# Sus scrofa X-ray repair cross complementing 1 (XRCC1) [ENSSSCP00000003309]

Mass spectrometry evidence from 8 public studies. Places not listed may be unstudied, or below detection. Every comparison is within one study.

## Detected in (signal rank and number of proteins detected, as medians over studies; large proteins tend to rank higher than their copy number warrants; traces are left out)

- granulosa cells [#780 of 4300 (1 study)]
- pancreas [#2200 of 6500 (2 studies, 2000 to 2400)]
- peripheral blood mononuclear cells [#1900 of 2800 (1 study)]
- pancreatic ductal organoids [#3300 of 8300 (1 study)]
- liver [#2700 of 5600 (1 study)]
- left atrium [#3300 of 5200 (1 study)]
- right atrium [#3300 of 5200 (1 study)]
- left ventricle [#3300 of 5000 (1 study)]
- right ventricle [#3300 of 5000 (1 study)]
- lung [#4000 of 6100 (1 study)]